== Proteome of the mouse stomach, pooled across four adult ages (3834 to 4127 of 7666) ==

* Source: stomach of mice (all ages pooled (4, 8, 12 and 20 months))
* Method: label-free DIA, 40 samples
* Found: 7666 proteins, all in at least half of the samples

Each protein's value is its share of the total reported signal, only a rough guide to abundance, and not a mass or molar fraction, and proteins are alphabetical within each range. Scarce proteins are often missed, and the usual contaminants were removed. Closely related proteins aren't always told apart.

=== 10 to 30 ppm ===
0610012G03Rik (RIKEN cDNA 0610012G03 gene); Acad11 (Acyl-CoA dehydrogenase family member 11); Acsm3 (Acyl-coenzyme A synthetase ACSM3, mitochondrial); Acyp2 (Acylphosphatase-2); Ago3 (Protein argonaute-3); Alox15 (Polyunsaturated fatty acid lipoxygenase ALOX15); Alox5 (Polyunsaturated fatty acid 5-lipoxygenase); Anapc4 (Anaphase-promoting complex subunit 4); Ankmy2 (Ankyrin repeat and MYND domain-containing protein 2); Ankrd13a (Ankyrin repeat domain-containing protein 13A); Aox3 (Aldehyde oxidase 3); Aplp2 (Amyloid beta precursor like protein 2); Aqp3 (Aquaporin-3); Araf (Serine/threonine-protein kinase A-Raf); Arap1 (Arf-GAP with Rho-GAP domain, ANK repeat and PH domain-containing protein 1); Arsb (Arylsulfatase B); Atp2b2 (Plasma membrane calcium-transporting ATPase 2); Atp8b1 (Phospholipid-transporting ATPase IC).
Bag1 (BAG family molecular chaperone regulator 1); Bcl7c (B-cell CLL/lymphoma 7 protein family member C); Bles03 (UPF0696 protein C11orf68 homolog); Braf (Serine/threonine-protein kinase B-raf); Btd (Biotinidase); C2cd2l (Phospholipid transfer protein C2CD2L); Ca13 (Carbonic anhydrase 13); Cacna2d2 (Voltage-dependent calcium channel subunit alpha-2/delta-2); Camk1 (Calcium/calmodulin-dependent protein kinase type 1); Carm1 (Histone-arginine methyltransferase CARM1); Cbs (Cystathionine beta-synthase); Ccdc6 (Coiled-coil domain-containing protein 6); Ccdc85c (Coiled-coil domain-containing protein 85C); Ccdc91 (Coiled-coil domain-containing protein 91); Cd2bp2 (CD2 antigen cytoplasmic tail-binding protein 2); Cd74 (H-2 class II histocompatibility antigen gamma chain); Cdc42ep5 (Cdc42 effector protein 5); Cdkn1b (Cyclin-dependent kinase inhibitor 1B).
Ces2e (Pyrethroid hydrolase Ces2e); Cfap20 (Cilia- and flagella-associated protein 20); Chchd10 (Coiled-coil-helix-coiled-coil-helix domain-containing 10); Chchd5 (Coiled-coil-helix-coiled-coil-helix domain-containing protein 5); Chgb (Secretogranin-1); Chid1 (Chitinase domain-containing protein 1); Chkb (Choline/ethanolamine kinase); Clasp2 (CLIP-associating protein 2); Clcc1 (Chloride channel CLIC-like protein 1); Clec3b (Tetranectin); Clptm1l (Lipid scramblase CLPTM1L); Cmc4 (Cx9C motif-containing protein 4); Cmtm4 (CKLF-like MARVEL transmembrane domain-containing protein 4); COA4 (Cytochrome c oxidase assembly factor 4 homolog, mitochondrial); Cog3 (Conserved oligomeric Golgi complex subunit 3); Col3a1 (Collagen alpha-1(III) chain); Commd1 (COMM domain-containing protein 1); Coq10a (Coenzyme Q10A).
Coro2b (Coronin-2B); Cpne2 (Copine-2); Cryzl2 (Quinone oxidoreductase-like protein 2); Cstf3 (Cleavage stimulation factor subunit 3); Ctnnbl1 (Beta-catenin-like protein 1); Ctsf (Cathepsin F); D17h6s53e (Uncharacterized protein C6orf47 homolog); Daam1 (Disheveled-associated activator of morphogenesis 1); Decr2 (Peroxisomal 2,4-dienoyl-CoA reductase [(3E)-enoyl-CoA-producing]); Derpc (Decreased expression in renal and prostate cancer protein); Dhcr24 (Delta(24)-sterol reductase); Dip2a (Disco-interacting protein 2 homolog A); Dis3 (Exosome complex exonuclease RRP44); Dmac1 (Distal membrane-arm assembly complex protein 1); Dmac2l (ATP synthase subunit s, mitochondrial); Dynlt1 (Dynein light chain Tctex-type 1); Ears2 (Nondiscriminating glutamyl-tRNA synthetase EARS2, mitochondrial); Egf (Pro-epidermal growth factor).
Ehbp1l1 (EH domain-binding protein 1-like protein 1); Eif2b1 (Translation initiation factor eIF2B subunit alpha); Eipr1 (EARP and GARP complex-interacting protein 1); Elovl1 (Very long chain fatty acid elongase 1); Elp2 (Elongator complex protein 2); Elp3 (Elongator complex protein 3); Eml3 (Echinoderm microtubule-associated protein-like 3); Eng (Endoglin); Epb41l5 (Band 4.1-like protein 5); Epcam (Epithelial cell adhesion molecule); Erlec1 (Endoplasmic reticulum lectin 1); Esam (Endothelial cell-selective adhesion molecule); Exoc2 (Exocyst complex component 2); Fam120c (Constitutive coactivator of PPAR-gamma-like protein 2); Fam83h (Protein FAM83H); Fgfbp1 (Fibroblast growth factor-binding protein 1); Fgfr1op2 (FGFR1 oncogene partner 2 homolog); Flot2 (Flotillin-2).
Fnbp1 (Formin-binding protein 1); Frmd8 (FERM domain-containing protein 8); Fuca2 (Plasma alpha-L-fucosidase); Gadd45gip1 (Large ribosomal subunit protein mL64); Galnt1 (Polypeptide N-acetylgalactosaminyltransferase 1); Gatad2a (Transcriptional repressor p66 alpha); Gatad2b (Transcriptional repressor p66-beta); Gbp7 (Guanylate-binding protein 7); Gca (Grancalcin); Ggps1 (Geranylgeranyl pyrophosphate synthase); Gimap4 (GTPase IMAP family member 4); Gipc1 (PDZ domain-containing protein GIPC1); Glt28d2 (N-acetylglucosaminyldiphosphodolichol N-acetylglucosaminyltransferase); Golph3l (Golgi phosphoprotein 3-like); Golt1b (Vesicle transport protein GOT1B); Gpc1 (Glypican-1); Gpm6a (Neuronal membrane glycoprotein M6-a); Grp (Gastrin-releasing peptide).
Gtf2b (Transcription initiation factor IIB); Gys1 (Glycogen [starch] synthase, muscle); H2-Eb1 (H-2 class II histocompatibility antigen, E-B beta chain); Hebp1 (Heme-binding protein 1); Hook1 (Protein Hook homolog 1); Hypk (Huntingtin-interacting protein K); Ica1 (Islet cell autoantigen 1); Icam1 (Intercellular adhesion molecule 1); Icam2 (Intercellular adhesion molecule 2); Ifitm2 (Interferon-induced transmembrane protein 2); Ighv1-76 (Immunoglobulin heavy variable 1-76); Igkv4-70 (Immunoglobulin kappa chain variable 4-70); Igkv6-13 (Immunoglobulin kappa variable 6-13); Iglc1 (Immunoglobulin lambda constant 1); Ik (Protein Red); Inpp1 (Inositol polyphosphate 1-phosphatase); Ipo9 (Importin-9); Irag1 (Inositol 1,4,5-triphosphate receptor associated 1).
Irf3 (Interferon regulatory factor 3); Irgq (Immunity-related GTPase family Q protein); Islr (Immunoglobulin superfamily containing leucine-rich repeat protein); Itch (E3 ubiquitin-protein ligase Itchy); Keap1 (Kelch-like ECH-associated protein 1); Kif12 (Kinesin-like protein KIF12); Kif1b (Kinesin-like protein KIF1B); Kif2a (Kinesin-like protein KIF2A); Lage3 (EKC/KEOPS complex subunit Lage3); Laptm4b (Lysosomal-associated transmembrane protein 4B); Lclat1 (Lysocardiolipin acyltransferase 1); Ldah (Lipid droplet-associated hydrolase); Lipe (Hormone-sensitive lipase); Lman2l (VIP36-like protein); Lpcat2 (Lysophosphatidylcholine acyltransferase 2); Lrrc1 (Leucine-rich repeat-containing protein 1); Lrrfip1 (Leucine-rich repeat flightless-interacting protein 1); Lrrn4cl (LRRN4 C-terminal-like protein).
Lsm14a (Protein LSM14 homolog A); Luc7l (Putative RNA-binding protein Luc7-like 1); Ly6a (Lymphocyte antigen 6A-2/6E-1); Lypd5 (Ly6/PLAUR domain-containing protein 5); Lzts1 (Leucine zipper putative tumor suppressor 1); Map1a (Microtubule-associated protein 1A); Map2k6 (Dual specificity mitogen-activated protein kinase kinase 6); Mapk9 (Mitogen-activated protein kinase 9); Mapt (Microtubule-associated protein tau); Marchf5 (E3 ubiquitin-protein ligase MARCHF5); Mbd2 (Methyl-CpG-binding domain protein 2); Mbl1 (Mannose-binding protein A); Mcat (Malonyl-CoA-acyl carrier protein transacylase, mitochondrial); Mcm7 (DNA replication licensing factor MCM7); Mcpt4 (Mast cell protease 4); Mcur1 (Mitochondrial calcium uniporter regulator 1); Mecom (Histone-lysine N-methyltransferase MECOM); Meis1 (Homeobox protein Meis1).
Mgat2 (Alpha-1,6-mannosyl-glycoprotein 2-beta-N-acetylglucosaminyltransferase); Micu2 (Calcium uptake protein 2, mitochondrial); Mindy3 (Ubiquitin carboxyl-terminal hydrolase MINDY-3); Mpp7 (MAGUK p55 subfamily member 7); Mrpl10 (Large ribosomal subunit protein uL10m); Mrpl14 (Large ribosomal subunit protein uL14m); Mrpl43 (Large ribosomal subunit protein mL43); Mrps17 (Small ribosomal subunit protein uS17m); Mrps18a (Large ribosomal subunit protein mL66); Mrps26 (Small ribosomal subunit protein mS26); Mrps31 (Small ribosomal subunit protein mS31); Msi2 (RNA-binding protein Musashi homolog 2); Mtmr9 (Myotubularin-related protein 9); Myo10 (Unconventional myosin-X); Naa10 (N-alpha-acetyltransferase 10); Naglu (Alpha-N-acetylglucosaminidase); Nedd4l (E3 ubiquitin-protein ligase NEDD4-like); Nemf (Ribosome quality control complex subunit NEMF).
Nemp1 (Nuclear envelope integral membrane protein 1); Nisch (Nischarin); Nkiras2 (NF-kappa-B inhibitor-interacting Ras-like protein 2); Nmral1 (NmrA-like family domain-containing protein 1); Nmt2 (Glycylpeptide N-tetradecanoyltransferase 2); Nop10 (H/ACA ribonucleoprotein complex subunit 3); Nudt12 (NAD-capped RNA hydrolase NUDT12); Nup160 (Nuclear pore complex protein Nup160); Ormdl2 (ORM1-like protein 2); Osbpl9 (Oxysterol-binding protein-related protein 9); Otud6b (Deubiquitinase OTUD6B); Padi2 (Protein-arginine deiminase type-2); Pak1 (Serine/threonine-protein kinase PAK 1); Pak3 (Serine/threonine-protein kinase PAK 3); Pak4 (Serine/threonine-protein kinase PAK 4); Pdzd11 (PDZ domain-containing protein 11); Pex1 (Peroxisomal ATPase PEX1); Pfkfb2 (6-phosphofructo-2-kinase/fructose-2,6-bisphosphatase 2).
Pgam5 (Serine/threonine-protein phosphatase PGAM5, mitochondrial); Pggt1b (Geranylgeranyl transferase type-1 subunit beta); Pglyrp1 (Peptidoglycan recognition protein 1); Pi4k2a (Phosphatidylinositol 4-kinase type 2-alpha); Pik3c2a (Phosphatidylinositol 4-phosphate 3-kinase C2 domain-containing subunit alpha); Pip4p1 (Type 1 phosphatidylinositol 4,5-bisphosphate 4-phosphatase); Pitpnc1 (Cytoplasmic phosphatidylinositol transfer protein 1); Plod3 (Multifunctional procollagen lysine hydroxylase and glycosyltransferase LH3); Plrg1 (Pleiotropic regulator 1); Plscr4 (Phospholipid scramblase 4); Pmvk (Phosphomevalonate kinase); Poldip3 (Polymerase delta-interacting protein 3); Polr2a (DNA-directed RNA polymerase II subunit RPB1); Ppfibp2 (Liprin-beta-2); Ppm1e (Protein phosphatase 1E); Ppp1r13l (RelA-associated inhibitor); Ppp1r21 (Protein phosphatase 1 regulatory subunit 21); Ppp1r9b (Neurabin-2).
Ppp3cb (Serine/threonine-protein phosphatase 2B catalytic subunit beta isoform); Ppp4r3a (Serine/threonine-protein phosphatase 4 regulatory subunit 3A); Pten (Phosphatidylinositol 3,4,5-trisphosphate 3-phosphatase and dual-specificity protein phosphatase PTEN); Ptpmt1 (Phosphatidylglycerophosphatase and protein-tyrosine phosphatase 1); Ptpn1 (Tyrosine-protein phosphatase non-receptor type 1); Ptpn9 (Tyrosine-protein phosphatase non-receptor type 9); Qsox2 (Sulfhydryl oxidase 2); Rab24 (Ras-related protein Rab-24); Rabl6 (Rab-like protein 6); Ralbp1 (RalA-binding protein 1); Ralgapb (Ral GTPase-activating protein subunit beta); Rbms2 (RNA-binding motif, single-stranded-interacting protein 2); Rcsd1 (CapZ-interacting protein); Rep15 (Rab15 effector protein); Rgn (Regucalcin); Rgs6 (Regulator of G-protein signaling 6); Ric8a (Chaperone Ric-8A); Rmnd1 (Required for meiotic nuclear division protein 1 homolog).
Rp2 (Protein XRP2); Rpa3 (Replication protein A 14 kDa subunit); Rps6ka4 (Ribosomal protein S6 kinase alpha-4); S100b (Protein S100-B); Safb2 (Scaffold attachment factor B2); Samd9l (Sterile alpha motif domain-containing protein 9-like); Sars2 (Serine--tRNA ligase, mitochondrial); Scn7a (Sodium channel protein type 7 subunit alpha); Scrn1 (Secernin-1); Scyl1 (N-terminal kinase-like protein); Sdcbp (Syntenin-1); Serpinb8 (Serpin B8); Serpinf1 (Pigment epithelium-derived factor); Serping1 (Plasma protease C1 inhibitor); Sf3b4 (Splicing factor 3B subunit 4); Shc1 (SHC-transforming protein 1); Shoc2 (Leucine-rich repeat protein SHOC-2); Sigirr (Single Ig IL-1-related receptor).
Sin3a (Paired amphipathic helix protein Sin3a); Slc11a2 (Natural resistance-associated macrophage protein 2); Slc16a1 (Monocarboxylate transporter 1); Slc2a4 (Solute carrier family 2, facilitated glucose transporter member 4); Slc35a4 (Probable UDP-sugar transporter protein SLC35A4); Smarca2 (SWI/SNF-related matrix-associated actin-dependent regulator of chromatin subfamily A member 2); Smim26 (Gene model 561, (NCBI)); Snx4 (Sorting nexin-4); Spint1 (Kunitz-type protease inhibitor 1); Srek1 (Splicing regulatory glutamine/lysine-rich protein 1); Srsf11 (Serine and arginine-rich-splicing factor 11); St3gal6 (Type 2 lactosamine alpha-2,3-sialyltransferase); Stxbp5 (Syntaxin-binding protein 5); Syk (Tyrosine-protein kinase SYK); Syngr3 (Synaptogyrin-3); Taf15 (TAF15 RNA polymerase II, TATA box binding protein (TBP)-associated factor); Tbc1d17 (TBC1 domain family member 17); Tcirg1 (V-type proton ATPase subunit a).
Thbs1 (Thrombospondin-1); Thoc5 (THO complex subunit 5 homolog); Thumpd3 (tRNA (guanine(6)-N(2))-methyltransferase THUMP3); Tktl2 (Transketolase-like protein 2); Tmbim6 (Bax inhibitor 1); Tmem167a (Protein kish-A); Tmem245 (Transmembrane protein 245); Tmem38b (Trimeric intracellular cation channel type B); Tmem50b (Transmembrane protein 50B); Trafd1 (TRAF-type zinc finger domain-containing protein 1); Trappc10 (Trafficking protein particle complex subunit 10); Trim56 (E3 ubiquitin-protein ligase TRIM56); Trip11 (Thyroid hormone receptor interactor 11); Ube3a (Ubiquitin-protein ligase E3A); Uevld (Ubiquitin-conjugating enzyme E2 variant 3); Usp24 (Ubiquitin carboxyl-terminal hydrolase 24); Vkorc1l1 (Vitamin K epoxide reductase complex subunit 1-like protein 1); Vps13a (Intermembrane lipid transfer protein VPS13A).
Washc2 (WASH complex subunit 2); Wdr82 (WD repeat-containing protein 82); Zap70 (Tyrosine-protein kinase ZAP-70); Znf148 (Zinc finger protein 148); Znf326 (DBIRD complex subunit ZNF326); Znf622 (Cytoplasmic 60S subunit biogenesis factor ZNF622).